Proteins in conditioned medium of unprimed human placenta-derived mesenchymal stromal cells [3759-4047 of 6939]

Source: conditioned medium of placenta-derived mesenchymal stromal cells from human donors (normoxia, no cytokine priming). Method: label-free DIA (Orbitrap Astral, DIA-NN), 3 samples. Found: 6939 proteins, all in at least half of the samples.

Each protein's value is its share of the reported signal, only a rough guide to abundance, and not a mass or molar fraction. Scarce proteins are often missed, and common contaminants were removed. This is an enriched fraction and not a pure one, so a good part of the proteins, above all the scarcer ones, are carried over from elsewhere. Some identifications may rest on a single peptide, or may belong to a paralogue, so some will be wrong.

Rank	Gene name	Accession	Protein name	Amount (ppm)	Found in	Known location
3759	LRRC57	Q8N9N7	Leucine-rich repeat-containing protein 57	5.6	3/3	membrane
3760	SLC25A16	P16260	Solute carrier family 25 member 16	5.6	3/3	mitochondrion
3761	TBL2	Q9Y4P3	Transducin beta-like protein 2	5.6	3/3	
3762	PCSK9	Q8NBP7	Proprotein convertase subtilisin/kexin type 9	5.6	3/3	cytoplasm and secreted
3763	RTN2	O75298	Reticulon-2	5.6	3/3	endoplasmic reticulum and sarcoplasmic reticulum membrane
3764	PGGT1B	P53609	Geranylgeranyl transferase type-1 subunit beta	5.6	3/3	
3765	CYP2S1	Q96SQ9	Cytochrome P450 2S1	5.6	3/3	endoplasmic reticulum and microsome membrane
3766	COMMD2	Q86X83	COMM domain-containing protein 2	5.6	3/3	cytoplasm
3767	PPM1A	P35813	Protein phosphatase 1A	5.6	3/3	nucleus and cytoplasm
3768	RBFOX2	O43251	RNA binding protein fox-1 homolog 2	5.5	3/3	nucleus and cytoplasm
3769	TMA7/TMA7B	Q9Y2S6	Translation machinery-associated protein 7	5.5	3/3	
3770	INTS14	Q96SY0	Integrator complex subunit 14	5.5	3/3	nucleus
3771	ARMC10	Q8N2F6	Armadillo repeat-containing protein 10	5.5	3/3	endoplasmic reticulum and mitochondrion
3772	LCP1	P13796	Plastin-2	5.5	3/3	cytoplasm and cytoskeleton
3773	UBXN6	Q9BZV1	UBX domain-containing protein 6	5.5	3/3	cytoplasm and cytosol
3774	PLCD1	P51178	1-phosphatidylinositol 4,5-bisphosphate phosphodiesterase delta-1	5.5	3/3	
3775	LRRFIP2	Q9Y608	Leucine-rich repeat flightless-interacting protein 2	5.5	3/3	
3776	GPRC5B	Q9NZH0	G-protein coupled receptor family C group 5 member B	5.5	3/3	cell membrane and cytoplasmic vesicle membrane
3777	TRIR	Q9BQ61	Telomerase RNA component interacting RNase	5.5	3/3	
3778	CCDC175	P0C221	Coiled-coil domain-containing protein 175	5.5	3/3	
3779	DDX3Y	O15523	ATP-dependent RNA helicase DDX3Y	5.5	3/3	cytoplasm and nucleus
3780	VPS33B	Q9H267	Vacuolar protein sorting-associated protein 33B	5.5	3/3	late endosome membrane and lysosome
3781	MICOS13	Q5XKP0	MICOS complex subunit MIC13	5.5	3/3	mitochondrion
3782	MRPS28	Q9Y2Q9	Small ribosomal subunit protein bS1m	5.5	3/3	mitochondrion
3783	PSMB10	P40306	Proteasome subunit beta type-10	5.5	3/3	cytoplasm and nucleus
3784	SLC25A22	Q9H936	Mitochondrial glutamate carrier 1	5.4	3/3	mitochondrion
3785	BAZ1B	Q9UIG0	Tyrosine-protein kinase BAZ1B	5.4	3/3	nucleus
3786	WDR45B	Q5MNZ6	WD repeat domain phosphoinositide-interacting protein 3	5.4	3/3	preautophagosomal structure and lysosome
3787	H2AC20/H2AC18	Q16777	Histone H2A type 2-C	5.4	2/3	nucleus and chromosome
3788	NDUFAF4	Q9P032	NADH dehydrogenase [ubiquinone] 1 alpha subcomplex assembly factor 4	5.4	3/3	mitochondrion and membrane
3789	ARHGEF18	Q6ZSZ5	Rho guanine nucleotide exchange factor 18	5.4	3/3	cytoplasm and cytoskeleton
3790	THADA	Q6YHU6	tRNA (32-2'-O)-methyltransferase regulator THADA	5.4	3/3	
3791	AP1S2	P56377	AP-1 complex subunit sigma-2	5.4	3/3	Golgi and cytoplasmic vesicle membrane
3792	RCL1	Q9Y2P8	RNA 3'-terminal phosphate cyclase-like protein	5.4	3/3	nucleus and nucleolus
3793	TSFM	P43897	Elongation factor Ts, mitochondrial	5.4	3/3	mitochondrion
3794	CLPX	O76031	ATP-dependent clpX-like chaperone, mitochondrial	5.4	3/3	mitochondrion
3795	SLIT3	O75094	Slit homolog 3 protein	5.4	3/3	secreted
3796	MSH6	P52701	DNA mismatch repair protein Msh6	5.4	3/3	nucleus and chromosome
3797	DIP2A	Q14689	Disco-interacting protein 2 homolog A	5.4	3/3	cell membrane and mitochondrion
3798	ATP13A3	Q9H7F0	Polyamine-transporting ATPase 13A3	5.4	3/3	recycling endosome membrane and early endosome membrane
3799	PPP2R5B	Q15173	Serine/threonine-protein phosphatase 2A 56 kDa regulatory subunit beta isoform	5.4	3/3	cytoplasm
3800	FGFR1	P11362	Fibroblast growth factor receptor 1	5.3	3/3	cell membrane and nucleus
3801	STAG2	Q8N3U4	Cohesin subunit SA-2	5.3	3/3	nucleus and chromosome
3802	PTCD3	Q96EY7	Small ribosomal subunit protein mS39	5.3	3/3	mitochondrion
3803	ATG16L1	Q676U5	Autophagy-related protein 16-1	5.3	3/3	cytoplasm and preautophagosomal structure membrane
3804	SSH3	Q8TE77	Protein phosphatase Slingshot homolog 3	5.3	3/3	cytoplasm and cytoskeleton
3805	SNX18	Q96RF0	Sorting nexin-18	5.3	3/3	endomembrane system and endosome membrane
3806	OGFR	Q9NZT2	Opioid growth factor receptor	5.3	3/3	cytoplasm and nucleus
3807	GID8	Q9NWU2	Glucose-induced degradation protein 8 homolog	5.3	3/3	cytoplasm and nucleus
3808	POLDIP2	Q9Y2S7	Polymerase delta-interacting protein 2	5.3	3/3	mitochondrion and nucleus
3809	DHX8	Q14562	ATP-dependent RNA helicase DHX8	5.3	3/3	nucleus
3810	AVL9	Q8NBF6	Late secretory pathway protein AVL9 homolog	5.3	3/3	recycling endosome and membrane
3811	PLXNA3	P51805	Plexin-A3	5.3	3/3	cell membrane
3812	DNAJB6	O75190	DnaJ homolog subfamily B member 6	5.3	3/3	cytoplasm and perinuclear region
3813	ANAPC7	Q9UJX3	Anaphase-promoting complex subunit 7	5.3	3/3	cytoplasm and cytoskeleton
3814	RNF31	Q96EP0	E3 ubiquitin-protein ligase RNF31	5.3	3/3	cytoplasm
3815	MXRA7	P84157	Matrix-remodeling-associated protein 7	5.3	3/3	membrane
3816	ASH2L	Q9UBL3	Set1/Ash2 histone methyltransferase complex subunit ASH2	5.3	3/3	nucleus
3817	MRPL13	Q9BYD1	Large ribosomal subunit protein uL13m	5.3	3/3	mitochondrion
3818	WDR13	Q9H1Z4	WD repeat-containing protein 13	5.3	3/3	nucleus
3819	FSD1	Q9BTV5	Fibronectin type III and SPRY domain-containing protein 1	5.3	3/3	cytoplasm and cytoskeleton
3820	CERT1	Q9Y5P4	Ceramide transfer protein	5.3	3/3	cytoplasm and Golgi
3821	EPHB4	P54760	Ephrin type-B receptor 4	5.2	3/3	cell membrane
3822	NOP16	Q9Y3C1	Nucleolar protein 16	5.2	3/3	nucleus and nucleolus
3823	POLR2G	P62487	DNA-directed RNA polymerase II subunit RPB7	5.2	3/3	nucleus
3824	S1PR3	Q99500	Sphingosine 1-phosphate receptor 3	5.2	3/3	cell membrane
3825	ALG2	Q9H553	Alpha-1,3/1,6-mannosyltransferase ALG2	5.2	3/3	endoplasmic reticulum
3826	PXK	Q7Z7A4	PX domain-containing protein kinase-like protein	5.2	3/3	cytoplasm and cell membrane
3827	MAVS	Q7Z434	Mitochondrial antiviral-signaling protein	5.2	3/3	mitochondrion and peroxisome
3828	NAGPA	Q9UK23	N-acetylglucosamine-1-phosphodiester alpha-N-acetylglucosaminidase	5.2	3/3	Golgi
3829	UNC119B	A6NIH7	Protein unc-119 homolog B	5.2	3/3	cell projection and cilium
3830	GOLGA4	Q13439	Golgin subfamily A member 4	5.2	3/3	cytoplasm and Golgi
3831	DNAAF10	Q96MX6	Dynein axonemal assembly factor 10	5.2	3/3	dynein axonemal particle
3832	SCAMP1	O15126	Secretory carrier-associated membrane protein 1	5.2	3/3	Golgi and recycling endosome membrane
3833	TSPAN6	O43657	Tetraspanin-6	5.2	3/3	membrane
3834	ETNK1	Q9HBU6	Ethanolamine kinase 1	5.2	2/3	cytoplasm
3835	IREB2	P48200	Iron-responsive element-binding protein 2	5.1	3/3	cytoplasm
3836	PCOLCE2	Q9UKZ9	Procollagen C-endopeptidase enhancer 2	5.1	3/3	secreted
3837	CRELD2	Q6UXH1	Protein disulfide isomerase CRELD2	5.1	3/3	endoplasmic reticulum
3838	PEX14	O75381	Peroxisomal membrane protein PEX14	5.1	3/3	peroxisome
3839	PPIG	Q13427	Peptidyl-prolyl cis-trans isomerase G	5.1	3/3	nucleus
3840	INPP5F	Q9Y2H2	Phosphatidylinositide phosphatase SAC2	5.1	3/3	membrane and clathrin-coated pit
3841	IDH3G	P51553	Isocitrate dehydrogenase [NAD] subunit gamma, mitochondrial	5.1	3/3	mitochondrion
3842	MAPK12	P53778	Mitogen-activated protein kinase 12	5.1	3/3	cytoplasm and nucleus
3843	USP19	O94966	Ubiquitin carboxyl-terminal hydrolase 19	5.1	3/3	endoplasmic reticulum
3844	HABP4	Q5JVS0	Intracellular hyaluronan-binding protein 4	5.1	3/3	nucleus and cytoplasm
3845	GLIPR1	P48060	Glioma pathogenesis-related protein 1	5.1	3/3	membrane
3846	MAGED2	Q9UNF1	Melanoma-associated antigen D2	5.1	3/3	
3847	WDR36	Q8NI36	WD repeat-containing protein 36	5.1	3/3	nucleus and nucleolus
3848	LPCAT2	Q7L5N7	Lysophosphatidylcholine acyltransferase 2	5.1	3/3	endoplasmic reticulum and Golgi
3849	ATL2	Q8NHH9	Atlastin-2	5.1	3/3	endoplasmic reticulum
3850	AP4S1	Q9Y587	AP-4 complex subunit sigma-1	5.1	3/3	Golgi
3851	FAM210B	Q96KR6	Protein FAM210B, mitochondrial	5.1	3/3	mitochondrion
3852	CCDC92	Q53HC0	Coiled-coil domain-containing protein 92	5.1	3/3	cytoplasm and cytoskeleton
3853	SORBS3	O60504	Vinexin	5.1	3/3	cell junction and cytoplasm
3854	MICB	Q29980	MHC class I polypeptide-related sequence B	5	3/3	cell membrane
3855	CD320	Q9NPF0	CD320 antigen	5	3/3	cell membrane
3856	NAT14	Q8WUY8	Probable N-acetyltransferase 14	5	3/3	membrane
3857	NAV1	Q8NEY1	Neuron navigator 1	5	3/3	cytoplasm and cytoskeleton
3858	RRP1	P56182	Ribosomal RNA processing protein 1 homolog A	5	3/3	nucleus and nucleolus
3859	RBM10	P98175	RNA-binding protein 10	5	3/3	nucleus
3860	BPHL	Q86WA6	Serine hydrolase BPHL	5	3/3	mitochondrion
3861	SLC25A10	Q9UBX3	Mitochondrial dicarboxylate carrier	5	3/3	mitochondrion
3862	CYLD	Q9NQC7	Ubiquitin carboxyl-terminal hydrolase CYLD	5	3/3	cytoplasm and perinuclear region
3863	EPHA5	P54756	Ephrin type-A receptor 5	5	3/3	cell membrane and cell projection
3864	GSK3B	P49841	Glycogen synthase kinase-3 beta	5	3/3	cytoplasm and nucleus
3865	COG4	Q9H9E3	Conserved oligomeric Golgi complex subunit 4	5	3/3	cytoplasm and cytosol
3866	FJX1	Q86VR8	Four-jointed box protein 1	5	3/3	secreted
3867	H1-2	P16403	Histone H1.2	5	3/3	nucleus and chromosome
3868	NECAP1	Q8NC96	Adaptin ear-binding coat-associated protein 1	5	3/3	cytoplasmic vesicle and clathrin-coated vesicle membrane
3869	CYBRD1	Q53TN4	Plasma membrane ascorbate-dependent reductase CYBRD1	5	3/3	cell membrane and apical cell membrane
3870	C1GALT1C1	Q96EU7	C1GALT1-specific chaperone 1	5	3/3	membrane
3871	TG	P01266	Thyroglobulin	4.9	3/3	secreted
3872	BLOC1S6	Q9UL45	Biogenesis of lysosome-related organelles complex 1 subunit 6	4.9	3/3	cytoplasm and membrane
3873	SMG9	Q9H0W8	Nonsense-mediated mRNA decay factor SMG9	4.9	3/3	
3874	CAVIN2	O95810	Caveolae-associated protein 2	4.9	3/3	cytoplasm and cytosol
3875	SPART	Q8N0X7	Spartin	4.9	3/3	cytoplasm and midbody
3876	MOB4	Q9Y3A3	MOB-like protein phocein	4.9	3/3	cytoplasm and perinuclear region
3877	DSTYK	Q6XUX3	Dual serine/threonine and tyrosine protein kinase	4.9	2/3	cytoplasm and cell membrane
3878	UAP1L1	Q3KQV9	UDP-N-acetylhexosamine pyrophosphorylase-like protein 1	4.9	3/3	
3879	NDUFS3	O75489	NADH dehydrogenase [ubiquinone] iron-sulfur protein 3, mitochondrial	4.9	3/3	mitochondrion
3880	NCBP2	P52298	Nuclear cap-binding protein subunit 2	4.9	3/3	nucleus and cytoplasm
3881	PRRC2A	P48634	Protein PRRC2A	4.9	3/3	cytoplasm and nucleus
3882	NDUFB5	O43674	NADH dehydrogenase [ubiquinone] 1 beta subcomplex subunit 5, mitochondrial	4.9	3/3	mitochondrion
3883	TEAD1	P28347	Transcriptional enhancer factor TEF-1	4.9	3/3	nucleus
3884	NME4	O00746	Nucleoside diphosphate kinase, mitochondrial	4.9	3/3	mitochondrion
3885	MAPK9	P45984	Mitogen-activated protein kinase 9	4.9	3/3	cytoplasm and nucleus
3886	SAAL1	Q96ER3	Protein SAAL1	4.9	3/3	nucleus
3887	RABAC1	Q9UI14	Prenylated Rab acceptor protein 1	4.9	3/3	cell membrane and cytoplasm
3888	VCPIP1	Q96JH7	Deubiquitinating protein VCPIP1	4.9	3/3	nucleus and cytoplasm
3889	CDK12	Q9NYV4	Cyclin-dependent kinase 12	4.9	3/3	nucleus
3890	PDLIM2	Q96JY6	PDZ and LIM domain protein 2	4.9	3/3	cytoplasm and nucleus
3891	B4GALT7	Q9UBV7	Beta-1,4-galactosyltransferase 7	4.9	3/3	Golgi
3892	ARHGEF11	O15085	Rho guanine nucleotide exchange factor 11	4.9	3/3	cytoplasm and membrane
3893	ZZEF1	O43149	Zinc finger ZZ-type and EF-hand domain-containing protein 1	4.8	3/3	
3894	LCMT1	Q9UIC8	Leucine carboxyl methyltransferase 1	4.8	3/3	
3895	MSH2	P43246	DNA mismatch repair protein Msh2	4.8	3/3	nucleus and chromosome
3896	CEP89	Q96ST8	Centrosomal protein of 89 kDa	4.8	3/3	cytoplasm and cytosol
3897	LRRC8A	Q8IWT6	Volume-regulated anion channel subunit LRRC8A	4.8	3/3	cell membrane and lysosome
3898	ITPR2	Q14571	Inositol 1,4,5-trisphosphate-gated calcium channel ITPR2	4.8	3/3	endoplasmic reticulum and cytoplasmic vesicle
3899	KIR3DS1	Q14943	Killer cell immunoglobulin-like receptor 3DS1	4.8	3/3	cell membrane
3900	HNRNPLL	Q8WVV9	Heterogeneous nuclear ribonucleoprotein L-like	4.8	3/3	
3901	P3H2	Q8IVL5	Prolyl 3-hydroxylase 2	4.8	3/3	endoplasmic reticulum and sarcoplasmic reticulum
3902	BCL2L12	Q9HB09	Bcl-2-like protein 12	4.8	2/3	
3903	METTL1	Q9UBP6	tRNA (guanine-N(7)-)-methyltransferase	4.8	3/3	nucleus
3904	TKFC	Q3LXA3	Triokinase/FMN cyclase	4.8	3/3	
3905	FBXL18	Q96ME1	F-box/LRR-repeat protein 18	4.8	3/3	
3906	CSMD2	Q7Z408	CUB and sushi domain-containing protein 2	4.8	3/3	cell membrane
3907	WASHC2A	Q641Q2	WASH complex subunit 2A	4.8	3/3	early endosome membrane and cell membrane
3908	GOLGA1	Q92805	Golgin subfamily A member 1	4.8	3/3	Golgi and cytoplasmic vesicle
3909	CORO1A	P31146	Coronin-1A	4.8	3/3	cytoplasm and cytoskeleton
3910	MAP2K4	P45985	Dual specificity mitogen-activated protein kinase kinase 4	4.8	3/3	cytoplasm and nucleus
3911	MRPS18B	Q9Y676	Small ribosomal subunit protein mS40	4.8	3/3	mitochondrion
3912	LNPK	Q9C0E8	Endoplasmic reticulum junction formation protein lunapark	4.8	3/3	endoplasmic reticulum
3913	BCAS2	O75934	Pre-mRNA-splicing factor SPF27	4.8	3/3	nucleus and nucleolus
3914	UBE2J1	Q9Y385	Ubiquitin-conjugating enzyme E2 J1	4.8	3/3	endoplasmic reticulum
3915	THOC1	Q96FV9	THO complex subunit 1	4.8	3/3	nucleus and nucleoplasm
3916	CARD19	Q96LW7	Caspase recruitment domain-containing protein 19	4.8	2/3	nucleus and endoplasmic reticulum
3917	EXOSC1	Q9Y3B2	Exosome complex component CSL4	4.8	3/3	nucleus and nucleolus
3918	PAIP2	Q9BPZ3	Polyadenylate-binding protein-interacting protein 2	4.8	3/3	cytoplasm
3919	UPF2	Q9HAU5	Regulator of nonsense transcripts 2	4.8	3/3	cytoplasm and perinuclear region
3920	ALG5	Q9Y673	Dolichyl-phosphate beta-glucosyltransferase	4.8	3/3	endoplasmic reticulum
3921	TOMM5	Q8N4H5	Mitochondrial import receptor subunit TOM5 homolog	4.8	3/3	mitochondrion
3922	NAXD	Q8IW45	ATP-dependent (S)-NAD(P)H-hydrate dehydratase	4.7	3/3	mitochondrion
3923	PEX19	P40855	Peroxisomal biogenesis factor 19	4.7	3/3	cytoplasm and peroxisome
3924	SEMA3B	Q13214	Semaphorin-3B	4.7	3/3	secreted and endoplasmic reticulum
3925	ATP6V0C	P27449	V-type proton ATPase 16 kDa proteolipid subunit c	4.7	3/3	cytoplasmic vesicle and clathrin-coated vesicle membrane
3926	VIRMA	Q69YN4	Protein virilizer homolog	4.7	3/3	nucleus and nucleoplasm
3927	NECTIN3	Q9NQS3	Nectin-3	4.7	3/3	cell membrane and postsynaptic cell membrane
3928	PPIL4	Q8WUA2	Peptidyl-prolyl cis-trans isomerase-like 4	4.7	3/3	nucleus
3929	KIAA1217	Q5T5P2	Sickle tail protein homolog	4.7	3/3	cytoplasm and cytoskeleton
3930	CLTCL1	P53675	Clathrin heavy chain 2	4.7	3/3	cytoplasmic vesicle membrane and membrane
3931	NKRF	O15226	NF-kappa-B-repressing factor	4.7	3/3	nucleus and nucleolus
3932	ADM	P35318	Pro-adrenomedullin	4.7	3/3	secreted
3933	METRN	Q9UJH8	Meteorin	4.7	3/3	secreted
3934	KIF13A	Q9H1H9	Kinesin-like protein KIF13A	4.7	3/3	cytoplasm and cytoskeleton
3935	ADGRL4	Q9HBW9	Adhesion G protein-coupled receptor L4	4.7	3/3	cell membrane
3936	SLC25A12	O75746	Electrogenic aspartate/glutamate antiporter SLC25A12, mitochondrial	4.7	3/3	mitochondrion
3937	GALNT4	Q8N4A0	Polypeptide N-acetylgalactosaminyltransferase 4	4.7	3/3	Golgi
3938	NDE1	Q9NXR1	Nuclear distribution protein nudE homolog 1	4.7	3/3	cytoplasm and cytoskeleton
3939	MRFAP1	Q9Y605	MORF4 family-associated protein 1	4.7	3/3	nucleus and cytoplasm
3940	KIF3A	Q9Y496	Kinesin-like protein KIF3A	4.7	3/3	cytoplasm and cytoskeleton
3941	PHAF1	Q9BSU1	Phagosome assembly factor 1	4.7	3/3	cytoplasm and preautophagosomal structure
3942	PTGIS	Q16647	Prostacyclin synthase	4.7	2/3	endoplasmic reticulum
3943	RPAP3	Q9H6T3	RNA polymerase II-associated protein 3	4.7	3/3	
3944	AGK	Q53H12	Acylglycerol kinase, mitochondrial	4.7	3/3	mitochondrion
3945	FXR2	P51116	RNA-binding protein FXR2	4.7	3/3	cytoplasm and cytoplasmic ribonucleoprotein granule
3946	HSP90AA4P	Q58FG1	Putative heat shock protein HSP 90-alpha A4	4.7	3/3	cytoplasm
3947	GBP4	Q96PP9	Guanylate-binding protein 4	4.7	2/3	Golgi and cytoplasm
3948	QRICH1	Q2TAL8	Transcriptional regulator QRICH1	4.7	3/3	nucleus and cytoplasm
3949	OLR1	P78380	Oxidized low-density lipoprotein receptor 1	4.7	3/3	cell membrane and membrane raft
3950	ATL1	Q8WXF7	Atlastin-1	4.7	3/3	endoplasmic reticulum and Golgi
3951	RBMXL1	Q96E39	RNA binding motif protein, X-linked-like-1	4.6	3/3	nucleus
3952	ITPRID2	P28290	Protein ITPRID2	4.6	3/3	cytoplasm
3953	FYCO1	Q9BQS8	FYVE and coiled-coil domain-containing protein 1	4.6	3/3	cytoplasmic vesicle and autophagosome
3954	ADGRG6	Q86SQ4	Adhesion G-protein coupled receptor G6	4.6	3/3	cell membrane
3955	ABI2	Q9NYB9	Abl interactor 2	4.6	3/3	cytoplasm and nucleus
3956	LYRM2	Q9NU23	LYR motif-containing protein 2	4.6	2/3	mitochondrion
3957	MRPS25	P82663	Small ribosomal subunit protein mS25	4.6	3/3	mitochondrion
3958	ARL2BP	Q9Y2Y0	ADP-ribosylation factor-like protein 2-binding protein	4.6	3/3	cytoplasm and mitochondrion
3959	ENO3	P13929	Beta-enolase	4.6	3/3	cytoplasm
3960	PARP9	Q8IXQ6	Protein mono-ADP-ribosyltransferase PARP9	4.6	3/3	cytoplasm and cytosol
3961	FOXK1	P85037	Forkhead box protein K1	4.6	3/3	nucleus and cytoplasm
3962	SSH1	Q8WYL5	Protein phosphatase Slingshot homolog 1	4.6	3/3	cytoplasm and cytoskeleton
3963	PLA1A	Q53H76	Phospholipase A1 member A	4.6	3/3	secreted
3964	ARFGAP2	Q8N6H7	ADP-ribosylation factor GTPase-activating protein 2	4.6	3/3	cytoplasm and Golgi
3965	WTAP	Q15007	Pre-mRNA-splicing regulator WTAP	4.6	3/3	nucleus and nucleoplasm
3966	NCOR1	O75376	Nuclear receptor corepressor 1	4.6	3/3	nucleus
3967	OSBPL1A	Q9BXW6	Oxysterol-binding protein-related protein 1	4.6	2/3	late endosome
3968	ST3GAL2	Q16842	CMP-N-acetylneuraminate-beta-galactosamide-alpha-2,3-sialyltransferase 2	4.6	3/3	Golgi and secreted
3969	FUCA1	P04066	Tissue alpha-L-fucosidase	4.6	3/3	lysosome
3970	SLC38A10	Q9HBR0	Solute carrier family 38 member 10	4.6	3/3	membrane
3971	OGFOD1	Q8N543	Prolyl 3-hydroxylase OGFOD1	4.6	3/3	cytoplasm and nucleus
3972	EIPR1	Q53HC9	EARP and GARP complex-interacting protein 1	4.5	3/3	Golgi
3973	CHLSN	Q9BRJ6	Protein cholesin	4.5	3/3	secreted
3974	COG5	Q9UP83	Conserved oligomeric Golgi complex subunit 5	4.5	3/3	cytoplasm and cytosol
3975	MMUT	P22033	Methylmalonyl-CoA mutase, mitochondrial	4.5	3/3	mitochondrion and cytoplasm
3976	OTULIN	Q96BN8	Ubiquitin thioesterase otulin	4.5	3/3	cytoplasm
3977	MGST2	Q99735	Microsomal glutathione S-transferase 2	4.5	2/3	endoplasmic reticulum and microsome membrane
3978	VMP1	Q96GC9	Vacuole membrane protein 1	4.5	3/3	endoplasmic reticulum and cell membrane
3979	PRPSAP2	O60256	Phosphoribosyl pyrophosphate synthase-associated protein 2	4.5	3/3	
3980	COA3	Q9Y2R0	Cytochrome c oxidase assembly factor 3 homolog, mitochondrial	4.5	3/3	mitochondrion
3981	HTATSF1	O43719	17S U2 SnRNP complex component HTATSF1	4.5	3/3	nucleus and chromosome
3982	BCL10	O95999	B-cell lymphoma/leukemia 10	4.5	3/3	cytoplasm and perinuclear region
3983	MAN1A2	O60476	Mannosyl-oligosaccharide 1,2-alpha-mannosidase IB	4.5	3/3	Golgi
3984	GNL2	Q13823	Nucleolar GTP-binding protein 2	4.5	3/3	nucleus and nucleolus
3985	MAGI1	Q96QZ7	Membrane-associated guanylate kinase, WW and PDZ domain-containing protein 1	4.5	3/3	cell junction and tight junction
3986	CDK2AP1	O14519	Cyclin-dependent kinase 2-associated protein 1	4.5	3/3	nucleus and chromosome
3987	PIP4K2A	P48426	Phosphatidylinositol 5-phosphate 4-kinase type-2 alpha	4.5	3/3	cell membrane and nucleus
3988	PPP1R8	Q12972	Nuclear inhibitor of protein phosphatase 1	4.5	3/3	nucleus and cytoplasm
3989	TMTC3	Q6ZXV5	Protein O-mannosyl-transferase TMTC3	4.5	3/3	membrane and endoplasmic reticulum
3990	PRPSAP1	Q14558	Phosphoribosyl pyrophosphate synthase-associated protein 1	4.5	3/3	
3991	TMEM87B	Q96K49	Transmembrane protein 87B	4.5	3/3	Golgi
3992	SCRN2	Q96FV2	Secernin-2	4.5	3/3	
3993	GDF11	O95390	Growth/differentiation factor 11	4.5	3/3	secreted
3994	GTF3C5	Q9Y5Q8	General transcription factor 3C polypeptide 5	4.5	3/3	nucleus
3995	PDHX	O00330	Pyruvate dehydrogenase protein X component, mitochondrial	4.4	3/3	mitochondrion
3996	PDPK1	O15530	3-phosphoinositide-dependent protein kinase 1	4.4	3/3	cytoplasm and nucleus
3997	EIF1B	O60739	Eukaryotic translation initiation factor 1b	4.4	3/3	
3998	SMYD3	Q9H7B4	Histone-lysine N-methyltransferase SMYD3	4.4	3/3	cytoplasm and nucleus
3999	FBXO22	Q8NEZ5	F-box only protein 22	4.4	3/3	cytoplasm and nucleus
4000	MYL6B	P14649	Myosin light chain 6B	4.4	3/3	
4001	MRPL19	P49406	Large ribosomal subunit protein bL19m	4.4	3/3	mitochondrion
4002	MTMR6	Q9Y217	Phosphatidylinositol-3,5-bisphosphate 3-phosphatase MTMR6	4.4	3/3	cytoplasm and endoplasmic reticulum
4003	MRPL53	Q96EL3	Large ribosomal subunit protein mL53	4.4	2/3	mitochondrion
4004	ACAD9	Q9H845	Complex I assembly factor ACAD9, mitochondrial	4.4	3/3	mitochondrion
4005	TFIP11	Q9UBB9	Tuftelin-interacting protein 11	4.4	3/3	cytoplasm and nucleus
4006	BMS1	Q14692	Ribosome biogenesis protein BMS1 homolog	4.4	3/3	nucleus and nucleolus
4007	TRA2A	Q13595	Transformer-2 protein homolog alpha	4.4	3/3	nucleus
4008	FHOD1	Q9Y613	FH1/FH2 domain-containing protein 1	4.4	3/3	cytoplasm and cytoskeleton
4009	SON	P18583	Protein SON	4.4	3/3	nucleus
4010	WDR6	Q9NNW5	tRNA (34-2'-O)-methyltransferase regulator WDR6	4.4	3/3	cytoplasm
4011	ATG101	Q9BSB4	Autophagy-related protein 101	4.4	3/3	cytoplasm and preautophagosomal structure
4012	TTL	Q8NG68	Tubulin--tyrosine ligase	4.4	3/3	
4013	TBK1	Q9UHD2	Serine/threonine-protein kinase TBK1	4.4	3/3	cytoplasm
4014	CASP6	P55212	Caspase-6	4.4	3/3	cytoplasm and nucleus
4015	FAIM	Q9NVQ4	Fas apoptotic inhibitory molecule 1	4.4	2/3	cytoplasm
4016	HEATR5A	Q86XA9	HEAT repeat-containing protein 5A	4.4	3/3	
4017	ATP11C	Q8NB49	Phospholipid-transporting ATPase IG	4.4	3/3	cell membrane and endoplasmic reticulum
4018	AFAP1	Q8N556	Actin filament-associated protein 1	4.4	3/3	cytoplasm and cytoskeleton
4019	MPP1	Q00013	55 kDa erythrocyte membrane protein	4.4	3/3	cell membrane and cell projection
4020	SLC30A7	Q8NEW0	Zinc transporter 7	4.4	3/3	Golgi and cytoplasmic vesicle
4021	C12orf57	Q99622	Protein C10	4.4	3/3	cytoplasm
4022	PHLDB2	Q86SQ0	Pleckstrin homology-like domain family B member 2	4.4	3/3	cytoplasm and cell cortex
4023	PAK1	Q13153	Serine/threonine-protein kinase PAK 1	4.4	3/3	cytoplasm and cell junction
4024	PSMG4	Q5JS54	Proteasome assembly chaperone 4	4.4	2/3	
4025	SCRN3	Q0VDG4	Secernin-3	4.4	3/3	
4026	ATP2C1	P98194	Calcium-transporting ATPase type 2C member 1	4.3	3/3	Golgi
4027	VMA21	Q3ZAQ7	Vacuolar ATPase assembly integral membrane protein VMA21	4.3	3/3	endoplasmic reticulum and cytoplasmic vesicle
4028	TCP11L1	Q9NUJ3	T-complex protein 11-like protein 1	4.3	3/3	
4029	ALDH1L1	O75891	Cytosolic 10-formyltetrahydrofolate dehydrogenase	4.3	2/3	cytoplasm and cytosol
4030	EHD3	Q9NZN3	EH domain-containing protein 3	4.3	3/3	recycling endosome membrane and cell membrane
4031	CD2BP2	O95400	CD2 antigen cytoplasmic tail-binding protein 2	4.3	3/3	cytoplasm and nucleus
4032	PI4KB	Q9UBF8	Phosphatidylinositol 4-kinase beta	4.3	3/3	endomembrane system and mitochondrion
4033	SVIL	O95425	Supervillin	4.3	3/3	cell membrane and cytoplasm
4034	RRP1B	Q14684	Ribosomal RNA processing protein 1 homolog B	4.3	3/3	nucleus and nucleolus
4035	CCDC97	Q96F63	Coiled-coil domain-containing protein 97	4.3	3/3	nucleus
4036	PRTFDC1	Q9NRG1	Phosphoribosyltransferase domain-containing protein 1	4.3	3/3	
4037	PALS1	Q8N3R9	Protein PALS1	4.3	3/3	Golgi and cell membrane
4038	HS6ST1	O60243	Heparan-sulfate 6-O-sulfotransferase 1	4.3	3/3	membrane
4039	NUDT16	Q96DE0	U8 snoRNA-decapping enzyme	4.3	3/3	nucleus and nucleoplasm
4040	OCIAD1	Q9NX40	OCIA domain-containing protein 1	4.3	3/3	endosome
4041	SYNRG	Q9UMZ2	Synergin gamma	4.3	3/3	cytoplasm and Golgi
4042	DNAJC2	Q99543	DnaJ homolog subfamily C member 2	4.3	3/3	nucleus and cytoplasm
4043	PI4K2A	Q9BTU6	Phosphatidylinositol 4-kinase type 2-alpha	4.3	3/3	Golgi and membrane raft
4044	GAP43	P17677	Neuromodulin	4.3	3/3	cell membrane and cell projection
4045	TSC22D2	O75157	TSC22 domain family protein 2	4.3	3/3	
4046	NBEAL1	Q6ZS30	Neurobeachin-like protein 1	4.3	3/3	
4047	NUMBL	Q9Y6R0	Numb-like protein	4.3	3/3	cytoplasm